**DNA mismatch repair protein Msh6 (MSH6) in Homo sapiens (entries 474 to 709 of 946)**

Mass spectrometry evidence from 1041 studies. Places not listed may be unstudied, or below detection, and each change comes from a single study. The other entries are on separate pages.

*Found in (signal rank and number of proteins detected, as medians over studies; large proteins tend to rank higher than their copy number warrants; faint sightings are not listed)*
- SNU-387 cells [#2200 of 6300 (2 studies, 2100 to 2300)]
- germinal vesicle oocytes [#2200 of 6000 (1 study)]
- OV231 cells [#2400 of 7200 (1 study)]
- NUGC cells [#1400 of 2200 (1 study)]
- skin tumor [#2300 of 6500 (1 study)]
- cardiac organoids [#2100 of 5200 (2 studies, 1300 to 2900)]
- liver sinusoidal endothelial cells [#2400 of 6800 (1 study)]
- LN-18 cells [#1400 of 2300 (1 study)]
- IMR-32 cells [#1600 of 3200 (1 study)]
- kidney endothelial cells [#2700 of 8500 (1 study)]
- differentiated neural progenitor cells [#2300 of 5900 (1 study)]
- MEG-01 cells [#2500 of 7300 (2 studies, 2100 to 3000)]
- SK-N-BE(2)-C cells [#2000 of 4700 (1 study)]
- colorectal tumor [#2300 of 6100 (3 studies, 1200 to 3500)]
- astrocytes [#1900 of 4000 (2 studies, 740 to 3000)]
- HFE145 cells [#1500 of 2400 (1 study)]
- IMR-90 cells [#2600 of 7500 (1 study)]
- SU-DIPGXIII cells [#1500 of 2600 (1 study)]
- KGN cells [#1900 of 3800 (2 studies, 1800 to 1900)]
- brain microvascular endothelial cells [#2200 of 5300 (3 studies, 2000 to 2700)]
- 2-cell embryo [#2400 of 6100 (1 study)]
- pericytes [#2500 of 6500 (1 study)]
- NLF cells [#1800 of 3600 (1 study)]
- pericytes (Homo sapiens with Human immunodeficiency virus 1 with Severe acute respiratory syndrome coronavirus 2) [#2500 of 6500 (1 study)]
- lung microvascular endothelial cells [#2100 of 4600 (1 study)]
- BxPC-3 cells [#1800 of 3400 (2 studies, 1600 to 2000)]
- MKN cells [#1400 of 2200 (1 study)]
- 1411H cells [#1400 of 2100 (1 study)]
- VM-Cub-1 cells [#1500 of 2400 (1 study)]
- esophagus [#2400 of 5900 (2 studies, 2300 to 2500)]
- SK-HEP-1 cells [#1900 of 3600 (1 study)]
- skull bone marrow [#2100 of 4300 (1 study)]
- lung tumor [#2400 of 5700 (4 studies, 2100 to 3500)]
- KM12SM cells [#2600 of 6700 (1 study)]
- lung endothelial cells [#2900 of 8500 (1 study)]
- HMEC-1 cells [#1800 of 3300 (1 study)]
- OKF6/TERT1 cells [#2000 of 4100 (1 study)]
- skull [#2300 of 5100 (1 study)]
- intermediate monocytes [#2000 of 4100 (1 study)]
- pericytes (Homo sapiens with Severe acute respiratory syndrome coronavirus 2) [#2600 of 6500 (1 study)]
- adrenal gland [#2700 of 6900 (2 studies, 2400 to 3000)]
- MUTZ-3 cells [#2100 of 4200 (1 study)]
- skin fibroblasts [#2100 of 3900 (4 studies, 890 to 5300)]
- HCC1937 cells [#2100 of 4100 (1 study)]
- liver metastasis [#2800 of 7000 (1 study)]
- metastatic pancreatic ductal adenocarcinoma tumor [#2800 of 7000 (1 study)]
- NCH82 cells [#1700 of 2600 (1 study)]
- kidney [#2700 of 6400 (1 study)]
- PL45 cells [#1700 of 2500 (1 study)]
- jejunal enteroids [#2800 of 6700 (1 study)]
- conventional CD4+ T cells [#1800 of 3000 (1 study)]
- iPSC-derived dopaminergic neurons [#3200 of 8800 (1 study)]
- RMG-1 cells [#1700 of 2500 (1 study)]
- regulatory T cells [#1900 of 3100 (1 study)]
- neutrophils [#1800 of 2800 (1 study)]
- VCaP cells [#2800 of 6300 (2 studies, 2400 to 3100)]
- granulosa cells [#2500 of 5200 (2 studies, 2300 to 2700)]
- transplanted colon organoids [#2400 of 4700 (1 study)]
- heart [#1900 of 2800 (1 study)]
- breast tumor [#2400 of 4600 (5 studies, 1500 to 2700)]
- NBL-S cells [#2200 of 3900 (1 study)]
- cholangiocytes [#3100 of 7500 (1 study)]
- CD4+CCR6+ T cells [#2500 of 5000 (1 study)]
- iPSC-derived astrocytes [#2900 of 6800 (4 studies, 2800 to 3600)]
- valve interstitial cells [#3100 of 7600 (1 study)]
- endothelial colony forming cells [#3300 of 8300 (1 study)]
- skin-derived mast cells [#2300 of 4100 (1 study)]
- bone marrow mesenchymal progenitor cells [#2100 of 3500 (1 study)]
- iPSC-derived endothelial cells [#3000 of 6700 (1 study)]
- dermal fibroblasts [#2800 of 5900 (5 studies, 1500 to 3900)]
- N/TERT-1 keratinocytes [#3000 of 6900 (1 study)]
- blastocyst [#2800 of 5800 (1 study)]
- anterior lens capsule [#2700 of 5500 (1 study)]
- MDA-MB-415 cells [#2400 of 4000 (1 study)]
- induced hepatocytes [#2900 of 5900 (1 study)]
- head and neck squamous cell carcinoma tumor [#3600 of 9200 (1 study)]
- RCC4 cells [#3000 of 6300 (1 study)]
- astrocytes (Homo sapiens with Human immunodeficiency virus 1 with Severe acute respiratory syndrome coronavirus 2) [#2900 of 5600 (1 study)]
- cardiac microtissue [#2200 of 3300 (1 study)]
- liver endothelial cells [#3500 of 8400 (1 study)]
- THP-1 macrophages [#2700 of 4900 (3 studies, 2200 to 3100)]
- liver [#3200 of 6900 (2 studies, 2900 to 3500)]
- oral squamous cell carcinoma [#2600 of 4600 (1 study)]
- intestinal epithelial cell monolayers [#2800 of 5500 (1 study)]
- PEO1 cells [#3100 of 6300 (1 study)]
- BT40 cells [#2700 of 4600 (1 study)]
- synovial membrane [#3300 of 7000 (1 study)]
- neuroepithelial stem cells [#2200 of 3200 (1 study)]
- SCC-25 cells [#2200 of 3300 (1 study)]
- dermal lymphatic endothelial cells [#2700 of 4600 (1 study)]
- exocrine pancreas [#3000 of 5800 (2 studies, 2800 to 3300)]
- HFFF2 cells [#3300 of 6700 (1 study)]
- umbilical vein endothelial cells [#3000 of 5600 (4 studies, 980 to 3700)]
- astrocytes (Homo sapiens with Severe acute respiratory syndrome coronavirus 2) [#3000 of 5600 (1 study)]
- HFF cells infected with parasites (Toxoplasma gondii with Homo sapiens) [#2600 of 4000 (1 study)]
- colon goblet cells [#3400 of 6800 (1 study)]
- gingival fibroblasts (Homo sapiens with Human alphaherpesvirus 1) [#3000 of 5200 (1 study)]
- cardiac endothelial cells [#3800 of 8400 (1 study)]
- pancreatic tumor [#3800 of 8200 (2 studies, 3500 to 4100)]
- iPSC-derived midbrain dopaminergic neurons [#3500 of 6800 (2 studies, 3300 to 3600)]
- nasal epithelium ALI culture (Homo sapiens with Severe acute respiratory syndrome coronavirus 2) [#2800 of 4300 (1 study)]
- nasal epithelium ALI culture [#2800 of 4300 (1 study)]
- blood neutrophils [#3000 of 5000 (1 study)]
- colorectal adenoma [#3100 of 5200 (2 studies, 2900 to 3300)]
- LNCaP AI cells [#3500 of 6700 (1 study)]
- blood outgrowth endothelial cells [#4000 of 8300 (1 study)]
- heart left ventricle [#3600 of 6800 (2 studies, 2100 to 5100)]
- pancreatic islets [#3300 of 5800 (2 studies, 3200 to 3500)]
- proximal tubular epithelial cells [#3600 of 6400 (1 study)]
- exocrine pancreas parenchyma [#3500 of 5900 (1 study)]
- pancreas [#3700 of 6300 (2 studies, 3200 to 4100)]
- skin [#3300 of 5000 (2 studies, 3000 to 3700)]
- articular chondrocytes [#4200 of 7200 (1 study)]
- Jurkat cells [#4300 of 7700 (3 studies, 3200 to 4600)]
- pancreatic stroma [#3600 of 5300 (1 study)]
- brain [#3800 of 5700 (2 studies, 3500 to 4200)]
- white matter [#4200 of 6900 (1 study)]
- cultured adipocytes [#4000 of 6000 (1 study)]
- GP2d cells [#4500 of 6700 (1 study)]
- LNCaP cells [#5500 of 8800 (1 study)]
- iPSC-derived macrophages [#6200 of 9100 (1 study)]

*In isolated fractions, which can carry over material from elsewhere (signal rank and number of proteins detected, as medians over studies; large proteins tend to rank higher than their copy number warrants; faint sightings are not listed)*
- naive pluripotent stem cells, chromatin [#72 of 5600 (1 study)]
- K562 cells, NP-40-soluble fraction [#120 of 5400 (1 study)]
- virions (Zaire ebolavirus with Homo sapiens) [#110 of 3300 (1 study)]
- HEK293T cells, gel filtration complex fractions [#78 of 1500 (1 study)]
- fibroblasts, nucleus [#190 of 6600 (1 study)]
- Huh7 cells, cytoplasm [#180 of 5700 (1 study)]
- HEK293 cells, polysome fractions 9-10 [#130 of 2900 (1 study)]
- fibroblasts, nucleus (Homo sapiens with Murine respirovirus) [#200 of 6600 (1 study)]
- HEK293 cells, polysome fractions 11-20 [#130 of 2300 (1 study)]
- U2OS cells, nucleus [#240 of 3100 (1 study)]
- REH cells, nucleus [#200 of 1400 (1 study)]
- RPE1 cells, chromatin [#400 of 4600 (1 study)]
- KBM-7 cells, chromatin [#360 of 3200 (1 study)]
- SU-DHL-5 cells, chromatin [#370 of 3400 (1 study)]
- HEK293 cells, soluble fraction [#460 of 4300 (1 study)]
- HEK293F cells, nucleus [#560 of 5100 (1 study)]
- blood plasma, depleted of abundant proteins [#330 of 1800 (2 studies, 190 to 480)]
- kidney organoids, extracellular matrix [#490 of 3500 (1 study)]
- kidney organoids, cellular fraction [#540 of 4100 (1 study)]
- HEK293T cells, FUS droplets [#410 of 2400 (1 study)]
- U2OS cells, mitochondria [#410 of 2100 (1 study)]
- SHEP21N cells, membranes [#510 of 3200 (1 study)]
- LAPC-4 cells, extracellular vesicles [#690 of 5600 (1 study)]
- ARH-77 cells, cell surface [#490 of 2500 (1 study)]
- MCF7 cells, membrane and organelle fraction [#420 of 1800 (1 study)]
- H1299 cells, nuclear inclusions [#580 of 3300 (1 study)]
- iPSC-derived cortical neurons, insoluble fraction [#580 of 3200 (1 study)]
- KOPN-8 cells, cell surface [#480 of 2100 (1 study)]
- Huh7 cells, nucleus [#680 of 4200 (1 study)]
- HD-MB03 cells, nucleus [#480 of 2200 (1 study)]
- BEAS-2B cells, nucleus [#620 of 3600 (1 study)]
- HEK293 cells, cytosol [#620 of 3500 (1 study)]
- BEL-1 cells, cell surface [#510 of 2300 (1 study)]
- RPMI 8226 cells, cell surface [#640 of 3400 (1 study)]
- HEK293 cells, nucleoplasm [#670 of 3700 (2 studies, 660 to 690)]
- fetal cortex cerebroids, insoluble extracellular matrix fraction [#560 of 2500 (1 study)]
- MDA-MB-231 cells, nucleus [#760 of 4600 (1 study)]
- REH cells, cell surface [#560 of 2300 (1 study)]
- T128 cells, cell surface [#620 of 2800 (1 study)]
- HCT116 cells, nucleus [#740 of 3500 (2 studies, 430 to 1000)]
- HEK293F cells, cytoplasm [#960 of 5700 (1 study)]
- NCCIT cells, membranes [#750 of 3400 (1 study)]
- SK-BR-3 cells, membranes [#640 of 2500 (1 study)]
- HBEC34-KT cells, culture medium [#920 of 5000 (1 study)]
- SEM cells, cell surface [#640 of 2400 (1 study)]
- fibroblasts, cytosol [#1000 of 6100 (1 study)]
- fibroblasts, cytosol (Homo sapiens with Murine respirovirus) [#1000 of 5900 (1 study)]
- AMO-1 cells, cell surface [#760 of 3000 (2 studies, 620 to 910)]
- rhabdomyosarcoma cells, membranes [#940 of 4500 (1 study)]
- BV-173 cells, cell surface [#740 of 2500 (1 study)]
- EBV B lymphoblastoid cells, cell surface [#800 of 2700 (1 study)]
- PNT2 cells, membranes [#850 of 3000 (1 study)]
- HEK293F cells, cytosol [#870 of 2900 (1 study)]
- HEK293T cells, microsomes [#1300 of 6400 (1 study)]
- HEK293 cells, chromatin [#1200 of 4500 (1 study)]
- metastatic melanoma tissue, extracellular vesicles [#1500 of 6000 (1 study)]
- pancreatic cancer cell lines, culture medium [#1200 of 4100 (1 study)]
- fibroblasts, organelles [#1600 of 6700 (1 study)]
- fibroblasts, organelles (Homo sapiens with Murine respirovirus) [#1800 of 6700 (1 study)]
- IMR-90 cells, insoluble fraction [#1900 of 7300 (1 study)]
- A549 cells, late endosomes (Homo sapiens with Influenza A virus) [#2100 of 7200 (1 study)]

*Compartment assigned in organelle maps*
- chromatin [U2OS cells, THP-1 cells, CFBE41o- cells]
- nucleus [U2OS cells, NCI-H1568 cells, NCI-H1975 cells, NCI-H2009 cells, NCI-H727 cells, SGBS preadipocytes]

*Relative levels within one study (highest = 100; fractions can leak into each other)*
- pleura cancer cell lines 100, biliary tract cancer cell lines 90, haematopoietic and lymphoid cancer cell lines 80, ovary cancer cell lines 68, down to autonomic ganglia cancer cell lines 33
- induced pluripotent stem cells 100, neural progenitor cells 21, cortical neurons 9
- liver sinusoidal endothelial cells 100, hepatic stellate cells 21, Kupffer cells 8, hepatocytes 5
- induced pluripotent stem cells 100, embryoid bodies 89, foreskin fibroblasts 28
- induced pluripotent stem cells 100, RKO cells 48, HT-29 cells 42
- embryonic stem cells 100, embryoid bodies 84, foreskin fibroblasts 49
- embryonic stem cells 100, embryoid bodies 62, foreskin fibroblasts 38
- KOPN-8 cells cell surface 100, REH cells cell surface 91, BEL-1 cells cell surface 75, SEM cells cell surface 72, down to SUP-B15 cells cell surface 27
- HL-60 cells 100, NB4 cells 83, U-937 cells 65, RS4;11 cells 64, down to OCI-AML2 cells 21
- RPMI-7951 cells 100, SH-4 cells 84, A375 cells 76, G-361 cells 55, down to SK-MEL-3 cells 36
- 697 cells 100, COG-LL-394h cells 96, RPMI-8402 cells 93, P12-ICHIKAWA cells 89, down to MOLT-17 cells 15
- COR-L24 cells 100, KYSE-270 cells 70, SU.86.86 cells 62, TT cells 29
- 2102Ep cells 100, embryonic stem cells 69, foreskin fibroblasts 1
- SK-BR-3 cells membranes 100, PNT2 cells membranes 73, Caco-2 cells membranes 19
- HFE cells 100, NUGC cells 31, MKN cells 27
- induced pluripotent stem cells 100, HUVEC 10, iPSC-derived endothelial cells 8
- HEK293T cells 100, CAL-33 cells 88, SK-N-AS cells 75, Jurkat cells 5
- U2OS cells 100, HEK293T cells 74, RPE1 cells 59, HCT116 cells 51
- HLF cells 100, HLE cells 100, PLC/PRF/5 cells 97, SNU-182 cells 93, down to Huh7 cells 39
- SW1990 cells 100, MIA PaCa-2 cells 94, Panc 10.05 cells 74, HPAC cells 67, down to PANC-1 cells 46
- A549 cells 100, HEK293 cells 85, K562 cells 71, U2OS cells 59, down to LNCaP cells 1
- HLE cells 100, HLF cells 100, PLC/PRF/5 cells 98, PH5CM-LTb1 cells 97, down to Huh7 cells 39
- A2780 cells 100, CaOV3 cells 89, NIH:OVCAR-3 cells 69, OVSAHO cells 68, down to JHOC-5 cells 39
- fractions of neural stem cells: nucleus 100, whole 60, cytosol 48
- fractions of HEK293T cells: whole 100, microsomes 62, REEP5-positive ER membrane vesicles 55
- fractions of MDA-MB-231 cells: small extracellular vesicles 100, blebbisomes 32, large extracellular vesicles 31, motile vesicles 23

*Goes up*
- EBV infection (4 days) vs uninfected — primary B cells isolated from human peripheral blood and cultured — 2.4x (n=3)
- EBV infection (7 days) vs uninfected — primary B cells isolated from human peripheral blood and cultured — 2.1x (n=3)
- EBV infection (14 days) vs uninfected — primary B cells isolated from human peripheral blood and cultured — 1.5x (n=3)
- EBV infection (28 days) vs uninfected — primary B cells isolated from human peripheral blood and cultured — 1.5x (n=3)
- 20 µM E2 vs untreated — human BT474 breast cancer cells — 2x (n=4)
- BT-549 triple-negative breast cancer cells vs non-tumorigenic MCF-10A cells — human BT-549 breast cancer cells vs human MCF-10A breast epithelial cells — 1.5x (n=9)
- 3D culture vs 2D culture — human C3A hepatocellular carcinoma cells — 2.3x (n=3)
- 96 h after BCR stimulation vs before stimulation — primary chronic lymphocytic leukemia B cells from peripheral blood of patients, cultured ex vivo — 1.8x (n=6)
- colorectal cancer tumor vs adjacent normal tissue — colon tissue from colorectal cancer patients — 2.6x (n=45)
- 120 days of differentiation vs undifferentiated stem cells — human neocortex-derived neuroepithelial stem cell cultures — 1.7x (n=2)
- invasive carcinoma vs FOXJ1-negative epithelium — laser-microdissected epithelial cells from human fallopian tube lesions and high-grade serous carcinoma — 2x (n=6)
- heat shock vs control — crude chromatin fraction of human HEK293 cells — 3x (n=3)
- heat shock followed by recovery vs control — crude chromatin fraction of human HEK293 cells — 2.7x (n=3)
- HNF4A DNA-binding domain deletion vs wild type, at day 16 — immature hepatocytes (day 16 of differentiation) derived from human embryonic stem cells — quantified only in Day 16 DBD mutant (n=4)
- HCMV infection (72 h) vs mock, in wild-type cells — human HFF-1 foreskin fibroblasts — 1.7x (n=4)
- HCMV infection (72 h) vs mock, in ZAP knockout cells — human HFF-1 foreskin fibroblasts — 1.5x (n=4)
- iPSC 201B7 vs parental dermal fibroblasts — human induced pluripotent stem cells 201B7 vs human dermal fibroblasts HDF1388 in culture — 8.1x (n=3)
- JC polyomavirus infection (day 28) vs mock infection — small extracellular vesicles from the supernatant of human iPSC-derived astrocytes — quantified only in JCPyV D28 (n=4)
- PUM2 siRNA vs non-targeting siRNA — human KGN granulosa tumor cells — 1.6x (n=3)
- day 34 vs day 22 of differentiation — kidney organoids differentiated from human induced pluripotent stem cells — 1.5x (n=3)
- hepatocellular carcinoma tumor vs adjacent non-tumor tissue — liver tissue from patients with hepatocellular carcinoma — 5.8x (n=124)
- hepatocellular carcinoma tumor vs matched adjacent non-tumor tissue — liver tissue of hepatocellular carcinoma patients — 3.1x (n=8)
- lung tumor vs normal tumor-adjacent tissue — lung tissue of non-small cell lung cancer patients — 2x (n=25)
- squamous cell carcinoma vs adenocarcinoma — early-stage non-small cell lung cancer tumours — 1.6x (n=32)
- large cell carcinoma vs adenocarcinoma — early-stage non-small cell lung cancer tumours — 1.5x (n=22)
- large cell neuroendocrine carcinoma vs adenocarcinoma — early-stage non-small cell lung cancer tumours — 2.9x (n=10)